**zgc:110655 (pyrroline-5-carboxylate reductase 1b) in Danio rerio**

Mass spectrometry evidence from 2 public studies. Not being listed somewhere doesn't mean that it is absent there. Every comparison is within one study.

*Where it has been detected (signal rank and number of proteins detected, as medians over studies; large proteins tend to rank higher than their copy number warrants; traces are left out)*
* larva: no. 780 of 1300 (1 study)
* atrium: no. 1600 of 5300 (1 study)
* ventricle: no. 2000 of 5000 (1 study)